# Homo sapiens HTR1A, 5-hydroxytryptamine receptor 1A [P08908]

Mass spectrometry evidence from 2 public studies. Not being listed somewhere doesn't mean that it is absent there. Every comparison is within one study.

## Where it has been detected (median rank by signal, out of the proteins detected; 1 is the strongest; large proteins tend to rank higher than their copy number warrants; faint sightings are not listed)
CA1 region of hippocampus — no. 3400 of 5300 (1 study)
hippocampus — no. 3400 of 5300 (1 study)

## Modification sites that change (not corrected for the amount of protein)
S245 phosphorylation (P08908): 4 days vs 0 min of differentiation — human pluripotent stem cells differentiating into cerebral organoids — 1.8-fold lower (n=4)
S245 phosphorylation (P08908): 8 days vs 0 min of differentiation — human pluripotent stem cells differentiating into cerebral organoids — 1.8-fold lower (n=4)